## Apoptosis inhibitor 5 (API5) in Canis lupus

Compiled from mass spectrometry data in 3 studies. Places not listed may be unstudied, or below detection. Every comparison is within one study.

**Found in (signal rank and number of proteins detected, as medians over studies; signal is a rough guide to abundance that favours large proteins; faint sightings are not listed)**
endothelial colony-forming cells; rank 670 of 7200 (1 study)
SI-6 cells (Canis lupus familiaris with Influenza A virus); rank 500 of 1300 (1 study)
MDCK cells (Canis lupus familiaris with Influenza A virus); rank 500 of 1300 (1 study)

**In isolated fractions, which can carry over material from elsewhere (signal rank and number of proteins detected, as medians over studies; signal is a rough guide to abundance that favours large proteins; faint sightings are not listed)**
jejunum, mucus; rank 980 of 3500 (1 study)